GALNT1, Polypeptide N-acetylgalactosaminyltransferase 1 in Homo sapiens (entries 1 to 202 of 607)

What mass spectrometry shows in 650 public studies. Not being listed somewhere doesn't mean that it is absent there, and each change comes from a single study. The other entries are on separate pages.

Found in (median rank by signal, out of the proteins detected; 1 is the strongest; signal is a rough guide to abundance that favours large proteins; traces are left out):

  osteoblasts: #590 of 7100 (1 study)
  bone marrow mesenchymal stromal cells: #600 of 4800 (2 studies, 560 to 640)
  Hep3B2.1-7 cells: #780 of 6600 (1 study)
  bone marrow stromal cells: #560 of 2800 (2 studies, 560 to 570)
  3D bone model: #650 of 3300 (1 study)
  synovial fibroblasts: #880 of 6000 (1 study)
  Huh7 cells (Homo sapiens with MERS coronavirus): #1000 of 6900 (1 study)
  K029A cells: #1100 of 6600 (1 study)
  embryoid bodies: #1200 of 7200 (1 study)
  SEM cells: #1400 of 8100 (1 study)
  bone marrow mesenchymal progenitor cells: #890 of 3500 (1 study)
  iPSC-derived cardioids: #1000 of 4600 (1 study)
  placenta barrier model: #1300 of 7000 (1 study)
  bone marrow stromal stem cells: #980 of 3700 (1 study)
  aqueous humor: #630 of 1500 (2 studies, 600 to 650)
  Kasumi-1 cells: #1200 of 5200 (2 studies, 1100 to 1300)
  blood outgrowth endothelial cells: #1500 of 8300 (1 study)
  MKN45 cells: #830 of 2400 (1 study)
  pelvis bone marrow: #1300 of 5500 (1 study)
  nucleus pulposus: #500 of 830 (1 study)
  KM12 cells: #1400 of 6700 (1 study)
  granulosa cells: #1100 of 4000 (4 studies, 750 to 1400)
  aortic smooth muscle cells: #1300 of 5300 (1 study)
  EA.hy926 cells: #1600 of 7900 (2 studies, 940 to 2200)
  sweat: #540 of 920 (2 studies, 540 to 550)
  HUVEC: #1500 of 6500 (5 studies, 610 to 1900)
  bile duct: #1200 of 4600 (1 study)
  AsPC-1 cells: #1500 of 6700 (1 study)
  AML blasts: #1400 of 5800 (2 studies, 710 to 2100)
  brain microvascular endothelial cells: #1300 of 4900 (5 studies, 1100 to 1800)
  N/TERT-1 keratinocytes: #1600 of 6900 (1 study)
  vertebra bone marrow: #1400 of 5400 (1 study)
  intestine: #1000 of 2600 (1 study)
  bone marrow mesenchymal stem cells: #1500 of 5500 (2 studies, 650 to 2300)
  LS180 cells: #2100 of 11000 (1 study)
  ME-1 cells: #1500 of 5800 (1 study)
  articular chondrocytes: #1700 of 7200 (1 study)
  umbilical vein endothelial cells: #1500 of 5600 (4 studies, 570 to 2100)
  BxPC-3 cells: #1200 of 3400 (2 studies)
  THP-1 macrophages (Homo sapiens with Vaccinia virus): #1700 of 7200 (1 study)
  Hs 578T cells: #1600 of 5600 (2 studies, 1500 to 1600)
  cerebrospinal fluid: #750 of 1300 (6 studies, 590 to 1000)
  hepatic stellate cells: #1700 of 6400 (1 study)
  brain endothelial cells: #1900 of 8500 (1 study)
  neural stem cells: #1900 of 8400 (2 studies, 1600 to 2200)
  MEG-01 cells: #1800 of 7300 (2 studies, 1000 to 2600)
  Calu-3 cells: #1800 of 7400 (2 studies, 1300 to 2400)
  NP/inner annulus fibrosus: #660 of 990 (1 study)
  SNU-423 cells: #1700 of 6600 (1 study)
  CHP-212 cells: #950 of 1900 (1 study)
  kidney endothelial cells: #2000 of 8500 (1 study)
  SET-2 cells: #1700 of 5900 (1 study)
  endothelial cells: #1500 of 4300 (1 study)
  liver endothelial cells: #2000 of 8400 (1 study)
  lentoid bodies: #2100 of 8700 (1 study)
  colon goblet cells: #1900 of 6800 (1 study)
  Caco-2 cells (Homo sapiens with Severe acute respiratory syndrome coronavirus 2): #1800 of 6300 (2 studies, 1500 to 2200)
  lung endothelial cells: #2100 of 8500 (1 study)
  aortic endothelial cells: #1800 of 6100 (2 studies, 1700 to 2000)
  cardiac endothelial cells: #2100 of 8400 (1 study)
  intestinal organoid monolayers (Homo sapiens with microbial community): #1900 of 6300 (1 study)
  urothelial tumoroids: #1500 of 3800 (1 study)
  A549 cells (Homo sapiens with Influenza A virus): #2200 of 8600 (3 studies, 460 to 2400)
  mesenchymal stem cells: #2000 of 6800 (3 studies, 590 to 2800)
  jejunal enterocytes: #1900 of 6200 (1 study)
  SK-MEL-28 cells: #2500 of 11000 (1 study)
  KM12SM cells: #2000 of 6700 (1 study)
  cardiac fibroblasts: #1400 of 3200 (2 studies, 1000 to 1800)
  tear fluid: #1200 of 2400 (5 studies, 910 to 1900)
  transplanted colon organoids: #1700 of 4700 (1 study)
  kidney tubular epithelial cells: #2400 of 9200 (1 study)
  Huh7 cells: #2100 of 7300 (10 studies, middle half 1300 to 2400)
  outer annulus fibrosus: #980 of 1500 (1 study)
  acute myeloid leukemia cells: #1700 of 4300 (1 study)
  HPAC cells: #2000 of 6100 (1 study)
  pluripotent stem cells: #1900 of 5600 (1 study)
  iPSC-derived endothelial cells: #2100 of 6700 (1 study)
  Calu-3 cells (Homo sapiens with Severe acute respiratory syndrome coronavirus 2): #2200 of 7400 (3 studies, 1700 to 2200)
  valve interstitial cells: #2200 of 7600 (1 study)
  RC-K8 cells: #2300 of 7800 (1 study)
  LNCaP cells: #2100 of 6300 (5 studies, 1400 to 3700)
  pancreatic duct-like organoids: #1900 of 5200 (2 studies, 1300 to 2400)
  KM12C cells: #2100 of 6800 (1 study)
  NUGC-4 cells: #1300 of 2300 (1 study)
  HL-60 cells: #2000 of 5500 (4 studies, 1600 to 2600)
  KGN cells: #1700 of 4100 (3 studies, 590 to 2900)
  cholangiocytes: #2300 of 7500 (1 study)
  Flp-In T-REx 293 cells: #2400 of 8300 (1 study)
  iPSC-derived dopaminergic neurons: #2500 of 8800 (1 study)
  Huh7 cells (Homo sapiens with Severe acute respiratory syndrome coronavirus 2): #2300 of 7600 (1 study)
  tumor: #2100 of 6200 (1 study)
  Huh7 cells (Homo sapiens with SARS coronavirus): #2100 of 6500 (1 study)
  internal thoracic artery endothelial cells: #1500 of 3000 (1 study)
  colon organoids: #2000 of 5400 (2 studies, 1900 to 2000)
  astrocytes (Homo sapiens with Severe acute respiratory syndrome coronavirus 2): #2000 of 5600 (1 study)
  astrocytes (Homo sapiens with Human immunodeficiency virus 1 with Severe acute respiratory syndrome coronavirus 2): #2000 of 5600 (1 study)
  liver sinusoidal endothelial cells: #2300 of 6800 (1 study)
  hTERT RPE-1 cells: #2400 of 7800 (2 studies, 2000 to 2900)
  peripheral blood leukocytes: #1700 of 4100 (1 study)
  lung microvascular endothelial cells: #1900 of 4600 (1 study)
  RD cells: #2400 of 7700 (2 studies)
  LS174T cells: #2100 of 6000 (1 study)
  leukemic stem/progenitor cells: #2500 of 7800 (1 study)
  RPE1 cells: #2000 of 5100 (2 studies, 1400 to 2600)
  low-density neutrophils: #1600 of 3200 (1 study)
  patient-derived tumoroids: #2300 of 6600 (1 study)
  blood neutrophils: #1700 of 3800 (5 studies, 1200 to 2400)
  ML-2 cells: #2200 of 5800 (1 study)
  amniotic fluid cells: #1300 of 2200 (2 studies, 860 to 1800)
  MV4-11 cells: #2300 of 6700 (5 studies, 1700 to 2900)
  HCCLM3 cells: #2200 of 5800 (1 study)
  coronary artery endothelial cells: #1800 of 3900 (2 studies, 1500 to 2100)
  iPSC-derived microglia: #2300 of 6700 (2 studies, 1900 to 2700)
  OVCAR-3 cells: #2700 of 8700 (2 studies, 2200 to 3100)
  retinal pigment epithelium: #2400 of 7100 (1 study)
  A549 cells (Homo sapiens with Simian adenovirus Y25 with Severe acute respiratory syndrome coronavirus 2): #2300 of 6400 (1 study)
  proximal tubular epithelial cells: #2300 of 6400 (1 study)
  endothelial colony forming cells: #2700 of 8300 (1 study)
  HT-1080 cells: #2700 of 8500 (2 studies, 2500 to 2900)
  cancer-associated fibroblasts: #2300 of 6400 (1 study)
  peripheral blood AML blasts: #2200 of 5500 (1 study)
  stem cell-derived cerebral organoids: #2200 of 5600 (1 study)
  LM2 cells: #2500 of 7400 (1 study)
  GSC456 glioblastoma stem cells: #2500 of 7000 (1 study)
  exocrine pancreas: #2300 of 5800 (2 studies, 2200 to 2300)
  Mono-Mac-6 cells: #2300 of 6000 (1 study)
  induced pluripotent stem cells: #2600 of 7500 (16 studies, middle half 2000 to 2800)
  293T cells: #2600 of 7600 (1 study)
  TT cells: #2700 of 8100 (1 study)
  iPSC-derived astrocytes: #2500 of 6900 (2 studies, 1500 to 3500)
  LM3 cells: #2200 of 5300 (1 study)
  dermal lymphatic endothelial cells: #2100 of 4600 (1 study)
  293T cells (Homo sapiens with Severe acute respiratory syndrome coronavirus 2): #2700 of 7600 (1 study)
  Caco-2 cells: #2200 of 5200 (3 studies, 1000 to 3100)
  induced hepatocytes: #2300 of 5900 (1 study)
  MRC-5 cells (Homo sapiens with Simian adenovirus Y25 with Severe acute respiratory syndrome coronavirus 2): #2400 of 5900 (1 study)
  occipital artery: #2000 of 4200 (1 study)
  A549 cells: #2500 of 6500 (24 studies, middle half 2200 to 2900)
  pancreas: #2400 of 6200 (3 studies, 2200 to 3400)
  colon mucosa: #2100 of 4600 (2 studies, 2000 to 2200)
  blood platelets: #1800 of 3200 (3 studies, 840 to 2200)
  MEL202 R625G-DEG cells: #2800 of 7900 (1 study)
  platelets: #1900 of 3500 (4 studies, 1100 to 2000)
  PANC-1 cells: #2700 of 7200 (4 studies, 1900 to 3500)
  glioblastoma cells: #2900 of 8700 (2 studies, 1400 to 4400)
  craniopharyngioma: #2300 of 5300 (1 study)
  MRC-5 cells: #2400 of 5900 (1 study)
  iPS cells: #2700 of 7100 (2 studies, 2500 to 2800)
  sputum: #1600 of 2600 (1 study)
  peripheral blood mononuclear cells: #2500 of 6300 (3 studies, 2300 to 3000)
  iPSC-derived retinal pigment epithelium: #2800 of 7600 (1 study)
  BE(2)-C cells: #2800 of 7400 (1 study)
  iPSC-derived cardiomyocytes: #2600 of 6400 (4 studies, 1700 to 4100)
  OV231 cells: #2700 of 7200 (1 study)
  MNT-1 cells: #2400 of 5800 (2 studies, 2000 to 2800)
  microglia: #2700 of 7200 (1 study)
  jejunal mucosa: #2600 of 6400 (1 study)
  foreskin fibroblasts: #2700 of 7200 (1 study)
  MOLM-13 cells: #2500 of 5800 (3 studies, 2300 to 2800)
  JJN-3 cells: #3000 of 8400 (1 study)
  mobilized peripheral blood CD34+ cells: #3000 of 8300 (1 study)
  AML cells: #2400 of 5400 (2 studies, 1700 to 3100)
  HepG2 cells: #2700 of 7000 (16 studies, middle half 2400 to 3200)
  skull bone marrow: #2200 of 4300 (1 study)
  pancreatic islets: #2500 of 5800 (2 studies, 1500 to 3500)
  coronary artery smooth muscle cells: #2000 of 3600 (2 studies, 1700 to 2200)
  jejunal enteroids: #2700 of 6700 (1 study)
  induced neurons: #2900 of 7600 (3 studies, 2100 to 3100)
  urothelial cells: #2900 of 7500 (1 study)
  lung tumor: #2700 of 6600 (3 studies, 2500 to 2800)
  medulloblastoma tumor: #3000 of 8300 (1 study)
  T47D cells: #2800 of 6900 (1 study)
  PLB-985 cells: #2600 of 5900 (1 study)
  HEL92.1.7 cells: #2600 of 5800 (1 study)
  urothelial cells (Homo sapiens with BK polyomavirus): #2900 of 7500 (1 study)
  OCI-AML5 cells: #2600 of 5900 (1 study)
  HEK293T cells: #2900 of 7100 (14 studies, middle half 2400 to 3900)
  skin: #2400 of 5000 (4 studies, 2000 to 2900)
  EGI-1 cells: #2600 of 5800 (1 study)
  peripheral blood leukemia cells: #2500 of 5600 (3 studies, 2400 to 2800)
  Huh-7 Lunet cells: #1800 of 2700 (1 study)
  diffuse intrinsic pontine glioma cells: #2200 of 4100 (1 study)
  iPSC-derived cardiac cells: #2800 of 6800 (1 study)
  iPSC-derived macrophages: #2900 of 7200 (2 studies, 2800 to 3000)
  neural progenitor cells: #3000 of 7500 (2 studies, 2600 to 3400)
  EOL-1 cells: #2600 of 5900 (1 study)
  neutrophils: #2100 of 3900 (2 studies, 1400 to 2900)
  MM6 cells: #2600 of 5900 (1 study)
  urothelial tumor cells: #2100 of 3700 (1 study)
  pancreatic neuroendocrine neoplasm: #2900 of 7000 (1 study)
  giant cell tumor of bone cells: #2900 of 7000 (1 study)
  dermal microvascular endothelial cells: #2800 of 6700 (2 studies, 1700 to 3900)
  pancreatic stellate cells: #2200 of 4200 (1 study)
  LS1034 cells: #3100 of 7900 (1 study)
  astrocytes: #2400 of 4800 (2 studies, 2100 to 2700)
  NCI-H660 cells: #3400 of 9500 (1 study)
  skull: #2300 of 4200 (2 studies, 1600 to 2900)
  cardiac organoids: #2000 of 3400 (1 study)
  colorectal adenoma: #2500 of 5200 (2 studies, 2300 to 2800)
  lung adenocarcinoma cells: #2900 of 7100 (2 studies, 2600 to 3300)
  urinary bladder: #2400 of 4600 (1 study)
  PL-21 cells: #2700 of 5700 (1 study)